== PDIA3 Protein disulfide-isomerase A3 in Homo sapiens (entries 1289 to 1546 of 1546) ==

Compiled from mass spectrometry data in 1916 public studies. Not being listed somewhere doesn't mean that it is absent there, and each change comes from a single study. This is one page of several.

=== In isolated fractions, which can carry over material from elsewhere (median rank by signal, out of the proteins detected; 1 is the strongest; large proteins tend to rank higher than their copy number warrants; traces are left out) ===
MDA-MB-231 cells, cytosol — rank 290 of 4200 (1 study)
HCT116 cells, mitochondria — rank 200 of 1900 (2 studies, 94 to 300)
red blood cells, membrane vesicles — rank 93 of 410 (1 study)
neutrophils, cytosol — rank 140 of 980 (2 studies, 100 to 180)
angular gyrus, Sarkosyl-soluble fraction — rank 290 of 4000 (1 study)
fibroblasts, cytosol (Homo sapiens with Murine respirovirus) — rank 360 of 5900 (1 study)
salivary pellicle, 3-min pellicle — rank 100 of 470 (1 study)
red blood cells, membranes — rank 130 of 770 (2 studies, 110 to 150)
BJAB cells, cell surface — rank 140 of 940 (1 study)
OMM2.5 cells, extracellular vesicles — rank 190 of 1600 (1 study)
brain white matter, myelin — rank 320 of 4600 (1 study)
frontal cortex, aggregate-depleted supernatant — rank 190 of 1500 (1 study)
ARPE-19 cells, early endosomes — rank 250 of 2600 (1 study)
placental mesenchymal stromal cells, extracellular vesicles — rank 140 of 880 (1 study)
bronchoalveolar lavage fluid, depleted of abundant proteins — rank 170 of 1200 (2 studies, 130 to 210)
Jurkat cells, nucleus — rank 220 of 1900 (1 study)
RPE1 cells, DNA-protein cross-links — rank 230 of 2200 (1 study)
fibroblasts, cytosol — rank 390 of 6100 (1 study)
Jurkat cells, SMA-resistant membranes — rank 190 of 1500 (1 study)
tumoroids, culture medium — rank 140 of 760 (1 study)
liver, S9 fraction — rank 150 of 850 (1 study)
primary hepatocytes, culture medium — rank 150 of 870 (1 study)
osteochondral explant culture medium, culture medium — rank 110 of 450 (1 study)
apoptotic bodies, extracellular vesicles — rank 250 of 2200 (1 study)
breast adipose tissue, extracellular vesicles — rank 250 of 2300 (1 study)
HL-60 cells, nucleus — rank 210 of 1600 (2 studies, 160 to 260)
HEK293T cells, polyG inclusions — rank 120 of 520 (1 study)
MDA-MB-231 cells, mitochondria — rank 250 of 2100 (1 study)
MDA-MB-231 cells, exosomes — rank 130 of 530 (1 study)
H1299 cells, nuclear inclusions — rank 320 of 3300 (1 study)
liver, RIPA-insoluble fraction — rank 220 of 1600 (1 study)
hippocampus, RIPA buffer extract — rank 370 of 4200 (1 study)
cerebral organoids, extracellular vesicles — rank 210 of 1300 (1 study)
HEK293F cells, sucrose cushion pellet — rank 260 of 2000 (1 study)
HEK293T cells, FUS droplets — rank 280 of 2400 (1 study)
HEK293T cells, extracellular vesicles — rank 340 of 3400 (2 studies, 120 to 560)
HCC4006 cells, culture medium — rank 170 of 850 (1 study)
pancreatic stellate cells, cell surface — rank 250 of 1800 (1 study)
blood, depleted of abundant proteins — rank 160 of 710 (1 study)
coronary artery endothelial cells, nucleus — rank 220 of 1200 (1 study)
MIHA cells, extracellular vesicles — rank 270 of 1800 (1 study)
MRC-5 cells, extracellular vesicles — rank 180 of 830 (1 study)
blood plasma, extracellular vesicles — rank 200 of 940 (8 studies, middle half 150 to 220)
induced pluripotent stem cells, culture medium — rank 260 of 1600 (1 study)
HEK293T cells, mitoribosomes — rank 160 of 580 (1 study)
AC16 cells, extracellular vesicles — rank 290 of 2000 (1 study)
dermal fibroblasts, extracellular matrix — rank 250 of 1400 (1 study)
HEK293 cells, exported nanoparticle-condensate complexes — rank 340 of 2500 (1 study)
KE-37 cells, centrosomes — rank 380 of 3000 (1 study)
PANC-1 cells, extracellular vesicles — rank 350 of 2500 (1 study)
Expi293F cells, extracellular vesicles — rank 370 of 2900 (1 study)
substantia nigra, synaptosomes — rank 230 of 1100 (1 study)
IMR-90 cells, insoluble fraction — rank 610 of 7300 (1 study)
MDA-MB-231 cells, nucleus — rank 500 of 4600 (1 study)
ascites, extracellular vesicles — rank 300 of 1600 (2 studies, 120 to 480)
monocyte-derived macrophages, culture medium — rank 230 of 930 (1 study)
aorta, anion exchange late peak — rank 280 of 1200 (1 study)
cerebrospinal fluid, bead-enriched fraction — rank 240 of 880 (1 study)
brain, sarkosyl-insoluble fraction — rank 410 of 2500 (1 study)
aorta, anion exchange early peak — rank 290 of 1200 (1 study)
CD4+ T cells, extracellular vesicles — rank 280 of 1000 (1 study)
Huh7 cells, polysomes — rank 300 of 1100 (1 study)
blood plasma, depleted of abundant proteins — rank 360 of 1600 (7 studies, 160 to 570)
prefrontal cortex, large extracellular vesicles — rank 310 of 1100 (1 study)
lung, insoluble fraction — rank 350 of 1400 (1 study)
T128 cells, cell surface — rank 510 of 2800 (1 study)
placenta, extracellular matrix — rank 320 of 1100 (1 study)
hippocampus, lysis buffer extract — rank 650 of 4300 (1 study)
RPE1 cells, chromatin — rank 670 of 4600 (1 study)
foreskin fibroblasts, nucleus — rank 660 of 4500 (1 study)
HEK293 cells, polysome fractions 11-20 — rank 510 of 2300 (1 study)
P493-6 cells, membranes — rank 600 of 2700 (1 study)
Man-13 embryonic stem cells, culture medium — rank 590 of 2300 (1 study)
U2OS cells, microtubule-enriched residue — rank 730 of 2800 (1 study)
HEK293F cells, cytosol — rank 740 of 2900 (1 study)
seminal plasma, extracellular vesicles — rank 660 of 2200 (1 study)
amniotic fluid, extracellular vesicles — rank 1000 of 4100 (2 studies, 920 to 1200)
HEK293 cells, Sarkosyl-soluble fraction — rank 980 of 3300 (1 study)

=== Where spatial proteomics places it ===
endoplasmic reticulum — U2OS cells, Flp-In 293 cells, MRC-5 cells, fibroblasts, HFFF2 cells, liver, HEK293 cells, SGBS adipocytes, THP-1 cells, iNeurons, CFBE41o- cells, A549 cells

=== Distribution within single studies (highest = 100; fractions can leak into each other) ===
HCC1569 cells 100, HCC70 cells 48, HCC1187 cells 45, BT-549 cells 44, down to MCF7 cells 25
SUM185PE cells 100, MDA-MB-453 cells 97, HCC1937 cells 85, MDA-MB-231 cells 62, down to HCC1599 cells 52
hepatocytes 100, Kupffer cells 64, hepatic stellate cells 48, liver sinusoidal endothelial cells 27
HT-29 cells 100, induced pluripotent stem cells 62, RKO cells 55
ECRF24 cells 100, Caki-2 cells 56, A-498 cells 52, ACHN cells 46, down to Caki-1 cells 45
SUP-B15 cells cell surface 100, BV-173 cells cell surface 87, TOM-1 cells cell surface 65, SEM cells cell surface 40, down to KOPN-8 cells cell surface 14
THP-1 cells 100, PLB-985 cells 97, SET-2 cells 95, NB4 cells 92, down to RS4;11 cells 38
RPMI-7951 cells 100, SH-4 cells 44, G-361 cells 41, SK-MEL-3 cells 41, down to SK-MEL-1 cells 35
ZR-75 cells extracellular vesicles 100, MDA-MB-231 cells extracellular vesicles 39, MDA-MB-453 cells extracellular vesicles 27, MCF7 cells extracellular vesicles 20
TT cells 100, SU.86.86 cells 81, KYSE-270 cells 43, COR-L24 cells 21
spinal cord 100, medial ganglionic eminence 82, cerebellar white matter 80, cerebellar cortex 79, down to subplate 42
SK-N-AS cells 100, CAL-33 cells 76, Jurkat cells 47, HEK293T cells 45
RPE1 cells 100, U2OS cells 78, HCT116 cells 70, HEK293T cells 50
PLC/PRF/5 cells 100, HepG2 cells 87, Hep3B cells 86, SNU-387 cells 74, down to HLE cells 33
A431 cells 100, LPS141 cells 87, SK-MEL-147 cells 73, SK-MEL-2 cells 71, down to Jurkat cells 41
cancer-associated fibroblasts culture medium 100, colorectal cancer cell lines culture medium 87, lung cancer cell lines culture medium 75, pancreatic cancer cell lines culture medium 54
SW1990 cells 100, Panc 10.05 cells 72, MIA PaCa-2 cells 59, HPAC cells 59, down to PANC-1 cells 52
NCI-H1437 cells culture medium 100, NCI-H1975 cells culture medium 33, NCI-H23 cells culture medium 25
astrocytes 100, GIN8 cells 76, GIN31 cells 54, GIN28 cells 38
pancreatic stellate cells 100, PANC-1 and stellate cell co-culture 40, PANC-1 cells 35
CaOV3 cells 100, NIH:OVCAR-3 cells 77, OVSAHO cells 72, KURAMOCHI cells 68, down to JHOC-5 cells 33
bone marrow reticulocytes 100, reticulocytes 17, red blood cells 12
MOLM-16 cells 100, K562 cells 49, NOMO-1 cells 47
MCF10A cells 100, BT-549 cells 74, MDA-MB-231 cells 39
fractions of HEK293T cells: REEP5-positive ER membrane vesicles 100, microsomes 13, whole 5
fractions of HEK293T cells: SEC61b-positive ER membrane vesicles 100, microsomes 15, whole 6
fractions of aorta: whole extract 100, anion exchange early peak 29, anion exchange late peak 19
fractions of aorta: heparin cation exchange peak 100, whole extract 36, anion exchange late peak 6
fractions of MDA-MB-231 cells: motile vesicles 100, large extracellular vesicles 58, blebbisomes 45, small extracellular vesicles 2

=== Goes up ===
human 1BR3-hTERT immortalized fibroblasts | 6 Gy irradiation (48 h) vs untreated, in PBRM1 knockout cells | 1.4× (n=2)
human 22Rv1 prostate cancer cells vs human RWPE-1 benign prostate epithelial cells | 22Rv1 prostate cancer cells vs benign RWPE-1 cells, both in MEM | 2× (n=3)
human A375 melanoma cells | tunicamycin vs untreated, in parental cells | 2× (n=3, technical repeats)
human A375 melanoma cells | vemurafenib (24 h) vs untreated | 1.7× (n=3)
human A673 Ewing sarcoma cells with doxycycline-inducible EWSR1-FLI1 shRNA | doxycycline-induced EWSR1-FLI1 knockdown vs untreated | 2.1× (n=3)
primary human brain astrocytes cultured from healthy cortical tissue | HIV-1 and SARS-CoV-2 co-infection vs mock | 1.4× (n=3)
sorted CD14++CD16- classical blood monocytes of adults | ARDS vs healthy control | 2.1× (n=4)
blood plasma fractions of elderly patients after depletion of abundant proteins | activated platelet-rich plasma vs platelet-poor plasma | 3.3× (n=32)
human bone marrow reticulocytes vs human circulating reticulocytes isolated from peripheral blood | bone marrow (immature) reticulocytes vs circulating reticulocytes | 5.6× (n=4)
extracellular vesicles released by primary human brain microvascular endothelial cells grown in culture | 100 µM morphine (24 h) vs untreated | 1.5× (n=3)
human BxPC-3 pancreatic ductal adenocarcinoma cells | RS-35d (20 µM, 24 h) vs DMSO vehicle | 1.5× (n=3)
colorectal cancer patient-derived organoid cells expanded in culture | interferon gamma (600 ng/ml, 48 h) vs DMSO vehicle control | 1.4× (n=3)
cultured human cells (FamC set) | Torin plus ATR inhibitor vs Torin alone | 1.3× (n=4)
cultured human cells | STM METTL3 inhibitor vs DMSO | 1.7× (n=4)
esophageal biopsies from humans | Barrett's esophagus vs normal esophagus | 2.9× (n=5)
human EW-22 Ewing sarcoma cells with doxycycline-inducible EWSR1-FLI1 shRNA | doxycycline-induced EWSR1-FLI1 knockdown vs untreated | 1.5× (n=3)
human HAP1 cells | USP18 knockout vs wild type, both treated with IFN | 1.5× (n=3)
human HAP1 cells | IFNα2a vs untreated, in USP18 knockout | 1.5× (n=3)
human HCT116 colorectal cancer cells | CSC-enriched spheroids in serum-free 3D culture vs adherent parental cells in serum-containing medium | 2.1× (n=3)
human Flp-In T-REx HEK293 cells inducibly expressing V5-FLAG-tagged GCase or empty vector | E326K GCase overexpression vs empty vector | 1.4× (n=2)
human HEK293 cells | MRPS31 knockout vs wild type | 1.6× (n=4)
human HFFF-TERT fibroblasts, cell-surface glycoprotein enrichment | vaccinia virus infection (18 h) vs mock | 1.9× (n=2)
human HT-1080 fibrosarcoma cells | RSL3 vs vehicle (DMSO) | 1.5× (n=3)
human Huh7 hepatoma cells | MERS-CoV infection (24 h) vs mock | 1.3× (n=3)
human imBMEP-A immortalized bone marrow erythroid progenitor cells | day 7 vs day 0 of differentiation | 2.1× (n=8)
human H9 embryonic stem cell-derived induced neurons at day 20 of differentiation | ATG12 knockout vs wild type | 1.3× (n=4)
small extracellular vesicles from the supernatant of human iPSC-derived astrocytes | JC polyomavirus infection (day 21) vs mock infection | 1.5× (n=4)
small extracellular vesicles from the supernatant of human iPSC-derived astrocytes | JC polyomavirus infection (day 28) vs mock infection | 1.6× (n=4)
small extracellular vesicles from the supernatant of human iPSC-derived astrocytes | TNFα and IL-1β stimulation (14 days) vs unstimulated | 1.8× (n=5)
human induced pluripotent stem cells differentiated into keratinocytes in culture | day 17 of differentiation vs day 0 | 1.5× (n=5)
human Ff-I01 iPSCs differentiated into hepatocyte-like cells in 2D culture | day 4 of differentiation vs day 0 iPSCs | 1.4× (n=2)
human Ff-I01 iPSCs differentiated into hepatocyte-like cells in 2D culture | day 7 of differentiation vs day 0 iPSCs | 1.3× (n=3)
human Ff-I01 iPSCs differentiated into hepatocyte-like cells in 2D culture | day 11 of differentiation vs day 0 iPSCs | 1.4× (n=3)
human Ff-I01 iPSCs differentiated into hepatocyte-like cells in 2D culture | day 13 of differentiation vs day 0 iPSCs | 2.3× (n=3); this study has 2 more such comparisons
human JeKo-1 mantle cell lymphoma cells with CRISPR activation | CTL019 CAR-T cells (3 days) vs no CAR-T cells, non-targeting control | 1.5× (n=3)
formalin-fixed paraffin-embedded kidney transplant biopsies from patients | polyomavirus BK nephropathy vs stable graft function control | 2.1× (n=5, technical repeats)
immortalized human KM155C25 skeletal muscle satellite cells | differentiation day 3 (72 h) vs proliferating myoblasts (day -1) | 1.3× (n=3)
immortalized human KM155C25 skeletal muscle satellite cells | differentiation day 4 (96 h) vs proliferating myoblasts (day -1) | 1.5× (n=3)
fresh-frozen tumour tissue from patients with liver or bile duct cancers | hepatocellular carcinoma vs intrahepatic cholangiocarcinoma on normal liver | 2.4× (n=6)
human LNCaP cells grown in charcoal-stripped serum medium | 10 nM R1881 vs ethanol vehicle | 1.5× (n=3)
human LNCaP cells | compound T (48 h) vs DMSO | 1.6× (n=3)
surgically resected lung tissue from lung adenocarcinoma patients | lung adenocarcinoma vs matched adjacent normal lung | 1.5× (n=22)
monocyte-derived myeloid cells from healthy human blood donors vs monocytes from healthy human blood donors | M1 macrophages vs monocytes | 2.1× (n=3)
monocyte-derived myeloid cells from healthy human blood donors vs monocytes from healthy human blood donors | M2 macrophages vs monocytes | 1.6× (n=3)
human MCF10A cells | TGF-β1 (10 days) vs untreated | 1.3× (n=2)
human MCF-7 breast cancer cells FACS-sorted from 3D spheroids | co-culture with neural progenitor cells vs spheroids alone | 1.4× (n=4)
human MDA-MB-231 breast cancer cells | palbociclib (7 days) vs DMSO, in serum-containing medium | 1.5× (n=2)
human MDA-MB-231 breast cancer cells | palbociclib (7 days) vs DMSO, serum-free medium for the last 24 h | 1.5× (n=3)
serum-free culture medium of human MDA-MB-231 breast cancer cells | palbociclib (7 days) vs DMSO | 2× (n=3)
human MHH-ES-1 Ewing sarcoma cells with doxycycline-inducible EWSR1-FLI1 shRNA | doxycycline-induced EWSR1-FLI1 knockdown vs untreated | 1.7× (n=3)
human MM.1S multiple myeloma cells | E14 (1 µM, 18 h) vs DMSO | 1.8× (n=4)
human pancreatic ductal adenocarcinoma cells | JWJ-01-306 (5 days) vs DMSO | 1.7× (n=3)
pancreatic cells differentiated in vitro from human embryonic stem cell line HUES8 | day 59 duct-like organoids vs day 13 pancreatic progenitors | 1.7× (n=3)
human PaTu-8902 pancreatic cancer cells | 5 uM brequinar (7 days) vs DMSO | 1.6× (n=3)
human PaTu-8988T pancreatic cancer cells | 5 uM brequinar (24 h) vs DMSO | 1.4× (n=3)
human PC3 prostate cancer cells vs human RWPE-1 benign prostate epithelial cells | PC3 prostate cancer cells vs benign RWPE-1 cells, both in MEM | 2.1× (n=3)
human RD-ES Ewing sarcoma cells with doxycycline-inducible EWSR1-FLI1 shRNA | doxycycline-induced EWSR1-FLI1 knockdown vs untreated | 1.8× (n=3)
human ReNcell neural stem cells differentiated into neurons | day 8 vs day 0 of neuronal induction, 2D culture | 1.3× (n=2)
human SH-SY5Y neuroblastoma cells | retinoic acid in 10% FBS for 6 days vs undifferentiated | 1.8× (n=3)
human SH-SY5Y neuroblastoma cells | retinoic acid then retinoic acid plus TPA in 10% FBS for 6 days vs undifferentiated | 2.1× (n=3)
human SH-SY5Y neuroblastoma cells | retinoic acid then retinoic acid plus TPA in 3% FBS for 6 days vs undifferentiated | 1.9× (n=3)
normal skin tissue adjacent to keloid scars from patients | keloid scar vs adjacent normal skin | 1.7× (n=6)
patient-derived SU-DIPGXIII diffuse midline glioma cells | FB23-2 (8 µM, 24 h) vs DMSO | 2.5× (n=3)
PMA-differentiated human THP-1 macrophages | MVA infection (12 h) vs mock-infected (12 h) | 1.4× (n=2)
PMA-differentiated human THP-1 macrophages | MVA infection with cytosine arabinoside (12 h) vs mock-infected (12 h) | 1.4× (n=2)
serum-free conditioned medium from PMA-differentiated human THP-1 macrophages | M1 polarisation (IFN-γ and LPS) vs unpolarised M0 | 1.9× (n=3)
PMA-differentiated human THP-1 macrophages vs human THP-1 cells | PMA-differentiated M0 macrophages vs undifferentiated THP-1 monocytes | 1.5× (n=3)
voided urine of symptomatic post-menopausal women | endometrial cancer vs symptomatic controls without cancer | 1.7× (n=49)
human VCaP prostate cancer cells after 2 days in hormone-deprived medium | 1 nM R1881 for 28 h vs DMSO | 1.8× (n=3)

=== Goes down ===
human cerebral organoids derived from stem cells | day 43 vs day 0 of differentiation | 1.4× (n=4)
human cerebral organoids derived from stem cells | day 70 vs day 0 of differentiation | 1.7× (n=4)
human cerebral organoids derived from stem cells | day 120 vs day 0 of differentiation | 1.9× (n=4)
conditioned basal media from primary human coronary artery smooth muscle cells | wild-type anastellin (30 µM, 24 h) vs untreated | 1.6× (n=3)
10-week cortical organoids differentiated from human induced pluripotent stem cells vs human induced pluripotent stem cells (UCLiOO017-A-1 line) | cortical organoids (BrainPhys medium) vs undifferentiated iPSCs | 1.6× (n=3)
secreted proteins in serum-free culture supernatant of primary human dermal fibroblasts | P2 + P5 peptides vs untreated | 4.5× (n=3)
human HaCaT keratinocyte cell line | UVA irradiation (24 h) vs unirradiated | 1.9× (n=5)
hepatic progenitor cells (day 9 of differentiation) derived from human embryonic stem cells | HNF4A DNA-binding domain deletion vs wild type, at day 9 | 2.1× (n=4)
immature hepatocytes (day 16 of differentiation) derived from human embryonic stem cells | HNF4A DNA-binding domain deletion vs wild type, at day 16 | 1.9× (n=4)
secretome (conditioned medium) of human Huh-7 cells | 5 uM alpha-amanitin (24 h) vs DMSO control | 1.4× (n=2)
human hiPSC-derived Ngn2-induced neurons vs human hiPSCs | Ngn2-induced neurons (18 days) vs hiPSCs | 2.5× (n=2)
human iPSC-derived cardiomyocytes | day 60 vs day 5 of maturation, wild type | 1.7× (n=3)
human K029A melanoma cells | chronic BRAF-inhibitor resistant vs parental, both DMSO-treated | 1.9× (n=3)
human K562 chronic myeloid leukemia cells and their imatinib-resistant derivative ImR | imatinib-resistant ImR vs parental K562, both drug-free | 1.7× (n=4)
membrane proteins from human lung adenocarcinoma cell lines | CL1-5 cell line vs CL1-0 cell line | 2.8× (n=3)
human MDA-MB-231 breast cancer cells vs human MCF-10A breast epithelial cells | MDA-MB-231 triple-negative breast cancer cells vs non-tumorigenic MCF-10A cells | 2.6× (n=9)
human MDA-MB-435 cells | CPYPP (10 µM, 24 h) vs untreated | 1.6× (n=2)
WHO grade I meningioma tumour tissue from patients | formalin-fixed paraffin-embedded vs fresh frozen preservation | 1.6× (n=8)
formalin-fixed paraffin-embedded pancreas tissue from people | acinar cell carcinoma vs normal | 1.6× (n=9)
formalin-fixed paraffin-embedded pancreas tissue from people | pancreatoblastoma vs normal | 1.8× (n=9)
formalin-fixed paraffin-embedded pancreas tissue from people | pancreatic ductal adenocarcinoma vs normal | 1.8× (n=9)
human PC-3 prostate cancer cells | long-term zinc treatment vs untreated | 1.6× (n=3)
orthotopic tumours from human VCaP prostate cancer cells grown in the prostate of male nude mice | castration-resistant VCaP-CR vs hormone-naive VCaP tumours | 2.2× (n=3)
human induced pluripotent stem cell-derived retinal pigment epithelium monolayers | 48 h after enzymatic dissociation vs undissociated monolayer | 1.3× (n=3)
human RPE1 cells arrested in G1 with palbociclib | enlarged cells vs contact-inhibited cells, both in palbociclib for 6 days | 1.7× (n=3)
full-thickness skin biopsies from leg wounds of healthy older adults | 2 days after wounding vs 1 day after wounding | 1.4× (n=14)
skin tape strips from adults with moderate-to-severe atopic dermatitis, abrocitinib arm | abrocitinib 4 weeks vs before treatment, lesional skin | 1.5× (n=11)
syncytiotrophoblasts differentiated in culture from human trophoblast stem cells | BAP1 overexpression vs control, after syncytiotrophoblast differentiation | 1.8× (n=3)

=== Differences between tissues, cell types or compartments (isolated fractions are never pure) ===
Homo sapiens | embryonal carcinoma cells vs foreskin fibroblasts | 1.6× lower (n=3)
Homo sapiens extracellular vesicles | adipocyte-fraction EVs vs stromal vascular fraction EVs | 21× higher (n=11)
guanidine-HCl extracts of thoracic aortic aneurysm tissue from patients | anion exchange late peak vs protein extract | 4.4× lower (n=3)
guanidine-HCl extracts of thoracic aortic aneurysm tissue from patients | anion exchange early peak vs protein extract | 3.4× lower (n=3)
Homo sapiens ascites | EV-rich SEC fraction vs bulk protein SEC fraction | 48× higher (n=12)
extracellular vesicles isolated by density gradient from postmortem brain tissue of individuals with Alzheimer's disease | density fraction 4 (endo-lysosomal-enriched EVs) vs fraction 1 (plasma membrane-enriched EVs) | 2.6× higher (n=8)
extracellular vesicles isolated by density gradient from postmortem brain tissue of individuals with Alzheimer's disease | density fraction 7 (mitochondria-enriched EVs) vs fraction 4 (endo-lysosomal-enriched EVs) | 2× higher (n=8)
extracellular vesicles isolated by density gradient from postmortem brain tissue of individuals with Alzheimer's disease | density fraction 8 vs fraction 1 | 2.8× higher (n=5)
Homo sapiens CD4+ T cells | membrane/organelle fraction vs cytosol, resting cells | 2.8× higher (n=3)
cortical brain tissue of healthy adult humans | isolated cerebral vessels vs bulk cortical tissue | 2.5× higher (n=4)
Homo sapiens cerebrospinal fluid | extracellular vesicles vs input CSF | 2.6× lower (n=2, technical repeats)
Homo sapiens cultured cells | nucleus vs cytoplasm in mock-infected cells | 4.7× lower (n=4)
conditioned medium of human DiFi colorectal cancer cells | exomeres vs extracellular vesicle pellet, 2D culture | 5.7× higher (n=3)
conditioned medium of human DiFi colorectal cancer cells | supermeres vs extracellular vesicle pellet, 2D culture | 12× higher (n=3)
Homo sapiens | embryonic stem cells vs foreskin fibroblasts | 1.5× lower (n=3)
Homo sapiens | fibroblasts vs embryonic stem cells | 1.9× higher (n=3)
Homo sapiens | fibroblasts vs iPSCs | 1.4× higher (n=3)
Homo sapiens foreskin fibroblasts | nuclear vs cytoplasmic fraction, mock-infected | 8.8× lower (n=3)
Homo sapiens HBMEC/ciB cells | plasma membrane vs crude membrane in HBMEC/ciB cells | 1.6× lower (n=3)
Homo sapiens hCMEC/D3 cells | plasma membrane vs crude membrane in hCMEC/D3 cells | 1.8× lower (n=3)
Homo sapiens | immortalized HCMEC/D3 cells vs primary HBMVEC | 1.8× lower (n=3)
Homo sapiens | HCT116 vs HCT15 cells, both with BSA vehicle | 1.9× lower (n=6)
Homo sapiens HEK293F cells | nuclear fraction vs cytoplasmic fraction | 10× lower (n=4)
human HEK293T cells expressing cleavable epitope-tagged REEP5 | microsomes vs cell lysate | 2.5× higher (n=3)
human HEK293T cells expressing cleavable epitope-tagged SEC61b | microsomes vs cell lysate | 2.4× higher (n=3)
Homo sapiens | hepatic stellate cells vs hepatocytes | 2× lower (n=3)
Homo sapiens | HepG2 cells vs PH5CH hepatocytes | 1.6× higher (n=3)
Homo sapiens | HLE cells vs PH5CH hepatocytes | 1.6× lower (n=3)
Homo sapiens | HT-29 cells vs iPSCs | 1.6× higher (n=3)
Homo sapiens | Huh-7 Lunet hepatoma cells vs HEK293 cells | 2.4× higher (n=4)
Homo sapiens | hiPS cells vs HEK293 cells, both carrying inducible KRAB-dCas9 | 2.7× higher (n=3)
extracellular vesicles from conditioned medium of human Jurkat cells | 30,000 g pellet vs 10,000 g pellet | 1.6× lower (n=3)
extracellular vesicles from conditioned medium of human Jurkat cells | 100,000 g pellet vs 10,000 g pellet | 2.3× lower (n=3)
Homo sapiens | KURAMOCHI vs CAOV3 cells | 1.5× lower (n=6)
Homo sapiens | liver sinusoidal endothelial cells vs hepatocytes | 3.7× lower (n=3)
Homo sapiens | low-density vs normal-density neutrophils, both after surgery | 1.9× higher (n=4)
extracellular vesicles from human MDA-MB-231 breast cancer cells | MoVes vs small EVs | 43× higher (n=3)
Homo sapiens | monocytes vs CD8+ T cells | 1.8× higher (n=4)
serum-free conditioned medium of human MRC5 lung fibroblasts | extracellular vesicle fraction vs soluble factor fraction | 3.9× lower (n=5)
human neural stem cells | nucleus vs whole cell input | 1.8× lower (n=4)
human neural stem cells | nucleus vs cytosol | 1.9× lower (n=4)
formalin-fixed paraffin-embedded mid-gestation human fetal brain tissue (14-16 gestational weeks) | spinal cord vs cerebral cortex | 1.7× higher (n=6)
Homo sapiens | subacromial bursa vs supraspinatus tendon | 1.4× lower (n=7)
human SW480 colorectal cancer cells | small extracellular vesicles vs cell lysate | 120× lower (n=3)
human SW480 colorectal cancer cells | large extracellular vesicles vs cell lysate | 8.8× lower (n=3)
human SW480 colorectal cancer cells | small membrane-bound remnants vs cell lysate | 1.8× lower (n=3)
human SW620 colorectal cancer cells | small extracellular vesicles vs cell lysate | 71× lower (n=3)
human SW620 colorectal cancer cells | large extracellular vesicles vs cell lysate | 4.5× lower (n=3)
Homo sapiens | U-937 cells vs Jurkat cells | 2.1× higher (n=3, technical repeats)
Homo sapiens extracellular vesicles | ZR-75 exosomes vs MCF7 exosomes | 5.1× higher (n=4)

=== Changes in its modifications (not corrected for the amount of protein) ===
K82 acetylation (P30101): human HAP1 cells | HDAC3 knockout with catalytically inactive HDAC3 vs wild type | 1.6× higher (n=3)
K94 acetylation (P30101): human HAP1 cells | HDAC3 knockout with catalytically inactive HDAC3 vs wild type | 1.6× higher (n=3)